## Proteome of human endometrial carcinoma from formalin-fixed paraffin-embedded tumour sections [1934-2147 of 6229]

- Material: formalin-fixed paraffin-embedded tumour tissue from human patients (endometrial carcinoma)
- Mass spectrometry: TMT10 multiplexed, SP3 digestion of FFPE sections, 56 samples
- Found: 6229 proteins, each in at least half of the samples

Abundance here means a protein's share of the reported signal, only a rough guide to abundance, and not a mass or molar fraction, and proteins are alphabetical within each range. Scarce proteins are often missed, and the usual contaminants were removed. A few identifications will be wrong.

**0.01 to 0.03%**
- AACS
- ACAA1
- ACAT2
- ADAM9
- ADK
- ADRM1
- AFM
- AGO2
- AGPS
- AGR3
- APOH
- ARAF
- ARL3
- ARMC10
- ARMCX3
- ARPC1A
- ARPP19
- ATG7
- ATP2B1
- ATP5F1D
- ATP5ME
- BCAP29
- BCR
- BPHL
- C8A
- CA2
- CARM1
- CAVIN2
- CCDC9
- CDC42EP4
- CFDP1
- CGNL1
- CHERP
- CHMP1A
- CHMP2A
- CNOT2
- COPS3
- CRAT
- CREB1
- CSPG4
- CSRP2
- CTPS1
- CTSZ
- DDX50
- DEFA1
- DSTN
- DUT
- EGLN1
- EHBP1L1
- EIF2B3
- EIF3F
- EIF4G3
- EML3
- EPB41L3
- EPHB4
- ERAP1
- ERLIN1
- ESYT2
- ETF1
- EXOC1
- EXOC2
- FAHD1
- FBLIM1
- FDPS
- FKBP7
- FMNL1
- FN3KRP
- GALNT1
- GALNT7
- GAPVD1
- GDA
- GIT1
- GLRX
- GLYR1
- GPKOW
- GSK3A
- GTPBP1
- GUSB
- H2AC7
- HEBP1
- HECTD1
- HEXA
- HMOX2
- HOOK3
- HSD17B12
- HTT
- IDH3B
- IGHA2
- IL4I1
- ILKAP
- IRF2BP2
- ITGA3
- ITPR2
- ITPRID2
- ITSN1
- JPH2
- KIN
- KLC4
- KLKB1
- KPNA6
- LEMD2
- LIG1
- LIMS2
- LLGL2
- LSM14B
- LSM7
- MARK2
- MAVS
- MBOAT7
- MMP14
- MOCS3
- MRPL9
- MTAP
- MUC5AC
- MUL1
- NAPG
- NAXD
- NCLN
- NDUFS3
- NELFE
- NFKB1
- NPTN
- OGFR
- OPLAH
- OXR1
- PABPN1
- PAF1
- PAWR
- PAXX
- PBRM1
- PCYOX1
- PFN2
- PIK3C2A
- PIN4
- PLCG1
- PLRG1
- POLD1
- POLD3
- PON1
- PPIG
- PPP1R21
- PRKCD
- PRMT1
- PRPSAP2
- PTCD3
- QRICH1
- QTRT1
- RAB25
- RABEP2
- RAD21
- RAE1
- RBMS1
- RIDA
- RIGI
- RNF114
- RNPS1
- RPL15
- RPL36A
- RPS15
- RPS28
- SARS2
- SCAF4
- SCCPDH
- SEC62
- SEC63
- SERF2
- SERPINA5
- SH3GLB2
- SLC25A22
- SNAP23
- SNAP29
- SNRPB2
- SNTB1
- SNX5
- SPECC1L
- SPTA1
- SPTLC1
- ST14
- STAB1
- STT3B
- STX7
- SUPT6H
- SURF6
- SYAP1
- SYNPO
- SYNRG
- TARS2
- TCF20
- TFIP11
- TIA1
- TIPRL
- TMA7
- TNFAIP2
- TNPO1
- TOM1
- TOX4
- TRIM2
- TRMT112
- TST
- TTR
- TUBB2A
- TWF2
- U2AF1
- UBE2O
- UBE2V1
- UBE3A
- UBXN1
- USP47
- VDAC3
- VPS16
- WAS
- WDR37
- WFDC2
- ZC3H13